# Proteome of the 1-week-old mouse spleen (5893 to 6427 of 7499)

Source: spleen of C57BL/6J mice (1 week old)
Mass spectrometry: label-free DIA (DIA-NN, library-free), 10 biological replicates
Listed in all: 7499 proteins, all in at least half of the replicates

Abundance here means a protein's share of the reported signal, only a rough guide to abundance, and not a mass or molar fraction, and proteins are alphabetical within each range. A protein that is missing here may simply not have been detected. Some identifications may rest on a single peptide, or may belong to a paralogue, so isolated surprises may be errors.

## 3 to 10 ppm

4930544G11Rik
Aagab
Abcg3
Abhd4
Abhd5
Abraxas1
Acad10
Acad11
Acd
Ache
Acot11
Actr5
Actr8
Adap1
Adap2
Aebp1
Agap3
Agpat2
Agpat5
Aifm2
Aim2
Aldh5a1
Ankrd49
Ano10
Antkmt
Antxr2
Apoc4
Arhgap31
Arhgap5
Arhgap6
Arhgef17
Arhgef18
Arhgef40
Arl6ip6
Armh3
Art4
Asxl2
Atg2a
Atg4a
Atg9a
Atp11a
Atp11c
Atxn1l
Aurka
AW551984
Baiap2
Banp
Bcar1
Bckdk
Bcl11a
Bcl2l15
Bet1l
Bicral
Bloc1s5
Brms1l
Brpf3
Bub1b
Bud13
C1qc
C2cd3
Caap1
Cadm1
Calcrl
Capn7
Card11
Card9
Cars2
Casc3
Cblb
Cc2d1a
Ccdc117
Ccdc134
Ccdc88c
Ccl19
Ccndbp1
Cd84
Cdca7
Cdh2
Cdh3
Cdk17
Cebpb
Cenpu
Cep192
Cfap418
Cfb
Chd1
Chuk
Ciz1
Clcn2
Cldnd1
Clec1b
Clec3b
Cln5
Cln6
Cmtm7
Cnnm2
Cnot4
Cobll1
Col5a1
Col6a4
Coq4
Coq5
Cox16
Cox19
Cradd
Crbn
Cttnbp2nl
Cul7
Cwf19l2
Cxcl12
Cyb561a3
Cyld
Cyp3a11
Dab2ip
Dapp1
Dcaf6
Ddhd2
Ddx31
Dennd2b
Dennd4a
Dennd4b
Dennd6a
Deptor
Dglucy
Dhrs3
Dhx37
Dhx58
Dnajc21
Dpcd
Dram2
Drosha
Dtnb
Dxo
Dync2i2
Eef1akmt2
Egln1
Elf2
Elovl5
Elp6
Emp3
Enpp6
Entpd2
Ep300
Ep400
Epg5
Epha1
Ephb2
Eral1
Ercc2
Ercc3
Ercc4
Erg
Ero1b
Fam104a
Fam193a
Fam20b
Fam210a
Fancd2
Farp2
Fars2
Fbxl20
Fbxo38
Fbxo4
Fbxo42
Fbxo9
Fbxw8
Fetub
Fgf1
Fibp
Filip1l
Fiz1
Fmnl2
Foxo1
Fsaf1
Fut8
Fzd7
G6pc3
Gabpb2
Galt
Garre1
Gcat
Gcnt1
Gdap2
Gdpgp1
Gemin8
Gja4
Glb1l
Gle1
Glis2
Gm55359
Gna12
Gpbp1
Gpn3
Gpr107
Gprin3
Gramd4
Grap
Grm1
Gtpbp8
Gucy1a2
Gzma
H2ac20/Hist2h2aa1
Hace1
Haus1
Haus5
Haus7
Heatr6
Helz2
Hfe
Hhla1
Homer1
Hspa12a
Hspbap1
Hus1
Ifi203
Ighv5-17
Ighv7-3
Igkv14-111
Igsf6
Igsf8
Il4i1
Il6st
Ing3
Ing5
Inpp5a
Inpp5k
Inppl1
Ireb2
Irf8
Itgb7
Itih3
Itprip
Jtb
Kcnn4
Kctd14
Kdm4a
Kdm5c
Khnyn
Kif1c
Kif20b
Kif3a
Klhl22
Klhl9
Kri1
Ksr1
Lama5
Lbp
Leng1
Leng8
Lhfpl6
Lifr
Lin54
Lmo2
Lrp1b
Lsm5
Lss
Ltbp1
Ly6g6f
Ly9
Madd
Man1a2
Man1b1
Map1a
Map3k3
Map3k4
Map3k5
Mapk8
Mars2
Mastl
Mcm10
Mcpt8
Med17
Med21
Men1
Mertk
Mettl14
Mknk1
Mmp14
Mmp2
Mpg
Mpp2
Mrm1
Mroh1
Mrpl33
Mrtfb
Msh3
mt-Nd2
Mtcl2
Mthfsd
Mtmr1
Mtpap
Mvb12a
Myo10
Naf1
Naip2
Nbeal2
Ncoa3
Ncoa4
Ncoa7
Ncor2
Ndc80
Ndufa4l2
Nf1
Nfrkb
Nfxl1
Nfya
Notch2
Nova2
Nsmaf
Nudt12
Oas1a
Or14c40
Orc4
Otud7b
P3h2
P3h3
P3h4
Pacs2
Padi2
Pak4
Paqr9
Pbx3
Pbxip1
Pcdh7
Pdp2
Peak1
Pex16
Pex3
Pfkfb1
Pgs1
Phka2
Phldb2
Pi4k2b
Pi4kb
Pik3ca
Pikfyve
Pisd
Pla2g12a
Plcb4
Plek2
Plekhh2
Plxnd1
Pnliprp1
Pnpla6
Pold4
Polr1a
Pop5
Ppm1l
Ppp1r3d
Ppp2r2d
Prdm10
Prkab2
Prkg1
Proser1
Prr14
Psen2
Pstpip1
Ptdss1
Pten
Ptpmt1
Ptpre
Pygo2
Q8R3Y5, Uncharacterized protein C19orf47 homolog
Q9CYI0, Protein Njmu-R1
Qrsl1
R3hdm1
Rab23
Rab29
Rab34
Rangrf
Rapgef1
Rapgef6
Rasal3
Rb1cc1
Rbm15b
Rbm19
Rbm34
Rbp4
Rbpms2
Rbsn
Rce1
Rdh13
Reck
Rere
Rft1
Riok2
Rmc1
RO60
Robo2
Rpap1
Rptn
Rsbn1
Rspry1
Rtn4ip1
Rusf1
Rxrb
Sacs
Samd1
Samd4b
Samd9l
Sarg
Scyl3
Sdhaf4
Selenos
Sell
Serpinf1
Setd2
Setd6
Setd7
Sh2b1
Shroom3
Shtn1
Sike1
Sin3b
Slc15a4
Slc20a1
Slc25a15
Slc25a17
Slc25a45
Slc26a1
Slc27a1
Slc28a2
Slc2a4
Slc30a9
Slc37a2
Slc37a4
Slc43a2
Slc4a7
Slc8a1
Smad3
Smg7
Smim12
Smim26
Smpd1
Snx7
Sos1
Sparcl1
Spata13
Spen
Spns1
Ssx2ip
Stard3nl
Stk38l
Ston1
Suds3
Sulf1
Sumf1
Supt20h
Supt7l
Syt2
Taf10
Taf6l
Tagln3
Tanc1
Tbc1d10a
Tbc1d14
Tbc1d4
Tcaf2
Tcf25
Tcf7
Tdg
Tesl1
Tfdp1
Tfr2
Tgfbr3
Tgoln1
Tinf2
Tlr9
Tmed8
Tmem115
Tmem245
Tmem256
Tmem59
Tmub1
Tor2a
Tpcn1
Tpte
Trabd
Trak2
Trbc1
Trim14
Trim24
Trim27
Trim59
Trub1
Tsc2
Tsc22d2
Tsen2
Ttc39b
Ttc5
Ttc7a
Ttf1
Ttpal
Tulp3
Txndc15
Tyw5
Ubap1
Ube2b
Ubr3
Unk
Uqcc3
Urb1
Urgcp
Usp1
Usp16
Usp38
Usp45
Utp11
Vamp2
Vamp4
Vars2
Vav2
Vcan
Vhl
Vps13d
Vps50
Vps8
Wdr73
Wwp1
Xaf1
Xiap
Xirp1
Xirp2
Xkr5
Yeats2
Yju2
Zc2hc1a
Zcchc3
Zdhhc20
Zdhhc6
Zer1
Zgpat
Zmym2
Znf143
Znf503